Title: Tyrosylglycine

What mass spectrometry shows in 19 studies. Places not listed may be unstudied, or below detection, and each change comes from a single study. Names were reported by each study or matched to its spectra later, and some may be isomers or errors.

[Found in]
cecal contents (Mus musculus)	3 studies
skeletal muscle (Bos taurus)	2 studies
feces (Homo sapiens)	2 studies
colon contents (Mus musculus)	2 studies
right ventricle (Rattus norvegicus)	2 studies
MDCK cells (Canis lupus familiaris)	1 study
blood serum (Homo sapiens)	1 study
liver (Homo sapiens)	1 study
fallopian tube epithelial cells (Homo sapiens)	1 study
ovarian cancer cells (Homo sapiens)	1 study
cecal contents (Mus musculus with Clostridioides difficile)	1 study
feces (Mus musculus)	1 study
cecum (Mus musculus with Escherichia coli)	1 study
cecum (Mus musculus)	1 study
spleen B cells (Mus musculus)	1 study
cultured kidney cells (Mus musculus)	1 study
heart (Mus musculus)	1 study
colon mucosa (Mus musculus)	1 study
stomach contents (Mus musculus)	1 study
proximal small intestine contents (Mus musculus)	1 study
mid small intestine contents (Mus musculus)	1 study
distal small intestine contents (Mus musculus)	1 study
feces (microbial community with Homo sapiens)	1 study

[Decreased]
caecal contents of adult male conventional C57BL/6J mice | restraint stress (collected immediately) vs naive | 3.3× (n=7)